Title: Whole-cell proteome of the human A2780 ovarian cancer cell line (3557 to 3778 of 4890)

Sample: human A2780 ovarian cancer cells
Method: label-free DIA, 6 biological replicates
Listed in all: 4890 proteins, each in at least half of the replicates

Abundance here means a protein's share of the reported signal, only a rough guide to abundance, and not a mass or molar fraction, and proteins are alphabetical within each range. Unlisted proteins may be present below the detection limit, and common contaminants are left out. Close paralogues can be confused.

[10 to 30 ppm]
ABCB6 ATP-binding cassette sub-family B member 6
ACBD7 Acyl-CoA-binding domain-containing protein 7
ACP6 Lysophosphatidic acid phosphatase type 6
ADAM17 Disintegrin and metalloproteinase domain-containing protein 17
AFDN Afadin
AK4 Adenylate kinase 4, mitochondrial
AKT1S1 Proline-rich AKT1 substrate 1
ALDH1A1 Aldehyde dehydrogenase 1A1
ALG2 Alpha-1,3/1,6-mannosyltransferase ALG2
ANKHD1 Ankyrin repeat and KH domain-containing protein 1
ARAF Serine/threonine-protein kinase A-Raf
ARAP1 Arf-GAP with Rho-GAP domain, ANK repeat and PH domain-containing protein 1
ARHGEF12 Rho guanine nucleotide exchange factor 12
ARHGEF40 Rho guanine nucleotide exchange factor 40
ASDURF ASNSD1 upstream open reading frame protein
ATE1 Arginyl-tRNA--protein transferase 1
B4GAT1 Beta-1,4-glucuronyltransferase 1
BAIAP2 BAR/IMD domain-containing adapter protein 2
BAZ2A Bromodomain adjacent to zinc finger domain protein 2A
BCKDK Branched-chain alpha-ketoacid dehydrogenase kinase
C1GALT1C1 C1GALT1-specific chaperone 1
C3 Complement C3
C8orf33 UPF0488 protein C8orf33
CCDC14 Coiled-coil domain-containing protein 14
CCDC93 Coiled-coil domain-containing protein 93
CERT1 Ceramide transfer protein
CFH Complement factor H
CHD9/CHD7 Chromodomain-helicase-DNA-binding protein 9
CLCC1 Chloride channel CLIC-like protein 1
COG7 Conserved oligomeric Golgi complex subunit 7
CRABP1 Cellular retinoic acid-binding protein 1
CSNK1E Casein kinase I isoform epsilon
CTIF CBP80/20-dependent translation initiation factor
CTNNAL1 Alpha-catulin
CYB5R1 NADH-cytochrome b5 reductase 1
CYB5R4 Cytochrome b5 reductase 4
DBR1 Lariat debranching enzyme
DCTD Deoxycytidylate deaminase
DDX28 Probable ATP-dependent RNA helicase DDX28
DENND10 DENN domain-containing protein 10
DENND4C DENN domain-containing protein 4C
DHRS7 Dehydrogenase/reductase SDR family member 7
DNAAF10 Dynein axonemal assembly factor 10
DNAJB12 DnaJ homolog subfamily B member 12
DNAJC1 DnaJ homolog subfamily C member 1
DSN1 Kinetochore-associated protein DSN1 homolog
DTL Denticleless protein homolog
EDC3 Enhancer of mRNA-decapping protein 3
EDRF1 Erythroid differentiation-related factor 1
EHMT1 Histone-lysine N-methyltransferase EHMT1
EHMT2 Histone-lysine N-methyltransferase EHMT2
EIF4E2 Eukaryotic translation initiation factor 4E type 2
ELL RNA polymerase II elongation factor ELL
EML3 Echinoderm microtubule-associated protein-like 3
EPN2 Epsin-2
EPS8 Epidermal growth factor receptor kinase substrate 8
ESF1 ESF1 homolog
EXOSC5 Exosome complex component RRP46
FAM114A1 Protein NOXP20
FAM136A Protein FAM136A
FAM98A Protein FAM98A
FCHO2 F-BAR domain only protein 2
FMNL2 Formin-like protein 2
FNDC3A Fibronectin type-III domain-containing protein 3A
FYTTD1 UAP56-interacting factor
GALM Galactose mutarotase
GCFC2 Intron Large complex component GCFC2
GLE1 mRNA export factor GLE1
GLT8D1 Glycosyltransferase 8 domain-containing protein 1
GLTP Glycolipid transfer protein
GOLT1B Vesicle transport protein GOT1B
GPATCH4 G patch domain-containing protein 4
GPC1 Glypican-1
GPT2 Alanine aminotransferase 2
GTF2H4 General transcription factor IIH subunit 4
HDAC7 Histone deacetylase 7
HMGN1 Non-histone chromosomal protein HMG-14
HOXB6 Homeobox protein Hox-B6
HS2ST1 Heparan sulfate 2-O-sulfotransferase 1
INF2 Inverted formin-2
INPP5F Phosphatidylinositide phosphatase SAC2
IRF2BP1 Interferon regulatory factor 2-binding protein 1
ISCU Iron-sulfur cluster assembly enzyme ISCU
ISOC2 Isochorismatase domain-containing protein 2
KIDINS220 Kinase D-interacting substrate of 220 kDa
KIF22 Kinesin-like protein KIF22
L1CAM Neural cell adhesion molecule L1
LAMTOR2 Ragulator complex protein LAMTOR2
LMF2 Lipase maturation factor 2
LRRFIP2 Leucine-rich repeat flightless-interacting protein 2
MACROD1 ADP-ribose glycohydrolase MACROD1
MAD1L1 Mitotic spindle assembly checkpoint protein MAD1
MAP7D1 MAP7 domain-containing protein 1
MAPKAPK2/MAPKAPK3 MAP kinase-activated protein kinase 2
MARK2 Serine/threonine-protein kinase MARK2
MED1 Mediator of RNA polymerase II transcription subunit 1
MED14 Mediator of RNA polymerase II transcription subunit 14
MEN1 Menin
METAP2 Methionine aminopeptidase 2
MFAP1 Microfibrillar-associated protein 1
MMAB Corrinoid adenosyltransferase MMAB
MORC2 ATPase MORC2
MRPL14 Large ribosomal subunit protein uL14m
MRPS21 Small ribosomal subunit protein bS21m
MSH3 DNA mismatch repair protein Msh3
MSMO1 Methylsterol monooxygenase 1
MTMR6 Phosphatidylinositol-3,5-bisphosphate 3-phosphatase MTMR6
MYOF Myoferlin
NAA30 N-alpha-acetyltransferase 30
NAGK N-acetyl-D-glucosamine kinase
NAT14 Probable N-acetyltransferase 14
NBAS NBAS subunit of NRZ tethering complex
NCDN Neurochondrin
NEDD1 Protein NEDD1
NEDD4L E3 ubiquitin-protein ligase NEDD4-like
NEK7 Serine/threonine-protein kinase Nek7
NF1 Neurofibromin
NGDN Neuroguidin
NLGN4X Neuroligin-4, X-linked
NUDT19 Acyl-coenzyme A diphosphatase NUDT19
OAS3 2'-5'-oligoadenylate synthase 3
OCLN Occludin
ORC3 Origin recognition complex subunit 3
ORC4 Origin recognition complex subunit 4
OSBPL9 Oxysterol-binding protein-related protein 9
OTUD4 OTU domain-containing protein 4
PAXX Protein PAXX
PC Pyruvate carboxylase, mitochondrial
PCCA Propionyl-CoA carboxylase alpha chain, mitochondrial
PFKFB4 6-phosphofructo-2-kinase/fructose-2,6-bisphosphatase 4
PI4KA Phosphatidylinositol 4-kinase alpha
PLGRKT Plasminogen receptor (KT)
PODXL Podocalyxin
POLRMT DNA-directed RNA polymerase, mitochondrial
PPIL2 RING-type E3 ubiquitin-protein ligase PPIL2
PPP2R1B Serine/threonine-protein phosphatase 2A 65 kDa regulatory subunit A beta isoform
PPP2R5E Serine/threonine-protein phosphatase 2A 56 kDa regulatory subunit epsilon isoform
PPWD1 Peptidylprolyl isomerase domain and WD repeat-containing protein 1
PRIM1 DNA primase small subunit
PRMT6 Protein arginine N-methyltransferase 6
PRP4K Serine/threonine-protein kinase PRP4 homolog
PRRC1 Protein PRRC1
PSME3IP1 PSME3-interacting protein
PTDSS2 Phosphatidylserine synthase 2
PTPRG Receptor-type tyrosine-protein phosphatase gamma
RAI14 Ankycorbin
RCOR2 REST corepressor 2
RING1 E3 ubiquitin-protein ligase RING1
RIPK1 Receptor-interacting serine/threonine-protein kinase 1
RIPOR1 Rho family-interacting cell polarization regulator 1
RNASEH2A Ribonuclease H2 subunit A
RPL22L1 Ribosomal protein eL22-like
RRM2 Ribonucleoside-diphosphate reductase subunit M2
RRP8 Ribosomal RNA-processing protein 8
SCAF11 Protein SCAF11
SCFD2 Sec1 family domain-containing protein 2
SCLY Selenocysteine lyase
SCRN2 Secernin-2
SEC24A Protein transport protein Sec24A
SGSH N-sulphoglucosamine sulphohydrolase
SGTB Small glutamine-rich tetratricopeptide repeat-containing protein beta
SIPA1 Signal-induced proliferation-associated protein 1
SLIT2 Slit homolog 2 protein
SMC6 Structural maintenance of chromosomes protein 6
SMG1 Serine/threonine-protein kinase SMG1
SMIM20 Small integral membrane protein 20
SPARC SPARC
SPART Spartin
SPATS2 Spermatogenesis-associated serine-rich protein 2
SPC25 Kinetochore protein Spc25
SPRY1 Protein sprouty homolog 1
SPRYD7 SPRY domain-containing protein 7
SPTLC1 Serine palmitoyltransferase 1
SRR Serine racemase
STRN Striatin
SV2A Synaptic vesicle glycoprotein 2A
TAF9 Transcription initiation factor TFIID subunit 9
TARBP1 tRNA (guanosine(18)-2'-O)-methyltransferase TARBP1
TBK1 Serine/threonine-protein kinase TBK1
TELO2 Telomere length regulation protein TEL2 homolog
TIMM10 Mitochondrial import inner membrane translocase subunit Tim10
TIMM17B Mitochondrial import inner membrane translocase subunit Tim17-B
TKFC Triokinase/FMN cyclase
TLCD4 TLC domain-containing protein 4
TM7SF2 Delta(14)-sterol reductase TM7SF2
TM9SF1 Transmembrane 9 superfamily member 1
TMED3 Transmembrane emp24 domain-containing protein 3
TMT1B Thiol S-methyltransferase TMT1B
TNFRSF10B Tumor necrosis factor receptor superfamily member 10B
TOM1L1 TOM1-like protein 1
TP53RK EKC/KEOPS complex subunit TP53RK
TRIOBP TRIO and F-actin-binding protein
TRMT6 tRNA (adenine(58)-N(1))-methyltransferase non-catalytic subunit TRM6
TSC22D1 TSC22 domain family protein 1
TST Thiosulfate sulfurtransferase
TTC27 Tetratricopeptide repeat protein 27
TUBA8 Tubulin alpha-8 chain
TUT4 Terminal uridylyltransferase 4
TYW5 tRNA wybutosine-synthesizing protein 5
UBAC2 Ubiquitin-associated domain-containing protein 2
UBR1 E3 ubiquitin-protein ligase UBR1
UBXN6 UBX domain-containing protein 6
UEVLD Ubiquitin-conjugating enzyme E2 variant 3
UPF2 Regulator of nonsense transcripts 2
UPF3B Regulator of nonsense transcripts 3B
UQCC2 Ubiquinol-cytochrome c reductase complex assembly factor 2
UTP23 rRNA-processing protein UTP23 homolog
UXT Protein UXT
VIRMA Protein virilizer homolog
VPS13A Intermembrane lipid transfer protein VPS13A
VPS53 Vacuolar protein sorting-associated protein 53 homolog
WDR26 WD repeat-containing protein 26
WDR48 WD repeat-containing protein 48
WTAP Pre-mRNA-splicing regulator WTAP
YIF1B Protein YIF1B
YJU2 Splicing factor YJU2
ZMAT2 Zinc finger matrin-type protein 2
ZMYM3 Zinc finger MYM-type protein 3
ZNF593 Zinc finger protein 593
ZNF629 Zinc finger protein 629
ZNF687 Zinc finger protein 687
ZWILCH Protein zwilch homolog